Danio rerio gspt1l G1 to S phase transition 1

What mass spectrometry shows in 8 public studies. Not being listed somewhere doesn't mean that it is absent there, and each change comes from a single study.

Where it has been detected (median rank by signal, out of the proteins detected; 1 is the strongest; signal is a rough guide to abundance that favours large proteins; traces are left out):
embryo	no. 560 of 2700 (2 studies, 310 to 800)
larval trunk	no. 840 of 5700 (1 study)
sperm	no. 770 of 4700 (1 study)
liver	no. 1000 of 5200 (1 study)
atrium	no. 1200 of 5300 (1 study)
PAC2 cells	no. 1500 of 6400 (1 study)
ventricle	no. 1300 of 5000 (1 study)
endothelial cells	no. 860 of 2000 (1 study)

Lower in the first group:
day 28 (late stationary phase) vs day 4 (early exponential phase) — zebrafish PAC2 embryonic cell line cultured cells — 1.6× (n=3)